ATP6V1F (V-type proton ATPase subunit F), Bos taurus [Q28029]

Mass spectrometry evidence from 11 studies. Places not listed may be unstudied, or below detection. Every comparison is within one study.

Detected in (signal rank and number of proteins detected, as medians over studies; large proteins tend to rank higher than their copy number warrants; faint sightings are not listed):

cerebral cortex; no. 620 of 1200 (1 study)
MDBK cells; no. 1200 of 3100 (1 study)
blastocyst; no. 1000 of 2300 (1 study)
MDBK cells (Bos taurus with Caprine alphaherpesvirus 1); no. 1300 of 3100 (1 study)
soft palate epithelial cells (Bos taurus with Foot-and-mouth disease virus); no. 1200 of 2400 (1 study)
endometrial epithelial cells; no. 1000 of 1700 (1 study)
kidney; no. 2000 of 5200 (1 study)
testis; no. 1900 of 4400 (1 study)
anterior pituitary; no. 2000 of 3800 (1 study)
rumen epithelium; no. 2000 of 3000 (1 study)
arcuate nucleus; no. 2600 of 4300 (1 study)

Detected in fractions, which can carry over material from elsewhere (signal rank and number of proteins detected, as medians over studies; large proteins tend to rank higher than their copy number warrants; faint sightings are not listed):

rod outer segments, membranes; no. 310 of 2900 (1 study)